Title: ZMO0430 Pyrimidine 5'-nucleotidase in Zymomonas mobilis

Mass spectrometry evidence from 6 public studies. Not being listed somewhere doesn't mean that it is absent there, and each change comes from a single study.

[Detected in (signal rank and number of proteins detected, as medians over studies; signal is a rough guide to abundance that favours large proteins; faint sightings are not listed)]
cultured cells  #960 of 1500 (6 studies, 790 to 1100)

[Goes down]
cellobiose-adapted growth vs glucose growth — cell pellets of Zymomonas mobilis ZM4 expressing Caulobacter crescentus glycosyl hydrolase GH3 — 4.1× (n=3)
aerobic vs anaerobic growth, rich medium, growth phase — Zymomonas mobilis ZM4 cells grown in rich medium with glucose — 1.6× (n=3)
aerobic vs anaerobic growth, rich medium, stationary phase — Zymomonas mobilis ZM4 cells grown in rich medium with glucose — 6.3× (n=3)
6 h vs first sample during ammonium-limited shift to N2 fixation — anaerobic minimal-medium cultures of Zymomonas mobilis ZM4 grown on glucose — 2× (n=3)